## Apolipoprotein N-acyltransferase (lnt) in Escherichia coli

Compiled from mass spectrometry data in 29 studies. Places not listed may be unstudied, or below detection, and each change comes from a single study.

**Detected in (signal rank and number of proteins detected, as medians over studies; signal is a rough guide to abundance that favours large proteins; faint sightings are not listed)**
cultured cells (Escherichia coli with Escherichia virus T7): no. 1100 of 2700 (1 study)
cultured cells: no. 1200 of 2100 (24 studies, middle half 1000 to 1300)
biofilm: no. 1600 of 2400 (1 study)

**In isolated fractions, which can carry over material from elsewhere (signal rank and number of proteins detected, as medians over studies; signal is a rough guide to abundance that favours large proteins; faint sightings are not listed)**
cultured cells, membrane vesicles, gradient fraction 4: no. 370 of 2000 (1 study)
cultured cells, membrane vesicles, gradient fraction 3: no. 360 of 1600 (1 study)
cultured cells, membrane vesicles, gradient fraction 5: no. 400 of 2000 (1 study)
cultured cells, membrane vesicles, gradient fraction 6: no. 480 of 2000 (1 study)
cultured cells, membranes: no. 510 of 2000 (1 study)
cultured cells, membrane vesicles, gradient fraction 7: no. 530 of 2000 (1 study)

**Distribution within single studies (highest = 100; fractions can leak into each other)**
fractions of cultured cells: membrane vesicles, gradient fraction 4 100, membrane vesicles, gradient fraction 3 91, membrane vesicles, gradient fraction 5 86, membrane vesicles, gradient fraction 6 66, down to membrane vesicles 39
fractions of cultured cells: Tris/SDS-soluble fraction 100, Tris/Triton X-100-soluble fraction 63

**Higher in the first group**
editing-deficient IleRS vs wild-type IleRS, both with clpB deletion and valine added, in Escherichia coli K-12 cells: 1.5-fold (n=4)
aerobic vs anaerobic growth, wild type, in Escherichia coli K-12 MG1655 cells grown in MOPS glucose minimal medium: 1.7-fold (n=3)
90 min outgrowth vs stationary phase (0 min), in Escherichia coli K-12 cells growing in LB: 7.4-fold (n=2)
hfq deletion vs wild type, in Escherichia coli K-12 MG1655 cells grown in Gutnick minimal medium and nitrogen-starved for 24 h: 1.5-fold (n=3)

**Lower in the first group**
5x rnpA49 amplification vs rnpA49 parent, both at 40 C, in Escherichia coli K-12 MG1655 cultures: 1.3-fold (n=2)

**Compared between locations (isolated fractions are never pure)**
Tris/Triton X-100-soluble fraction vs Tris-soluble fraction, in Escherichia coli K-12 MG1655 cells grown in LB to early stationary phase: quantified only in Triton-soluble (n=3)
Tris/SDS-soluble fraction vs Tris-soluble fraction, in Escherichia coli K-12 MG1655 cells grown in LB to early stationary phase: quantified only in SDS-soluble (n=3)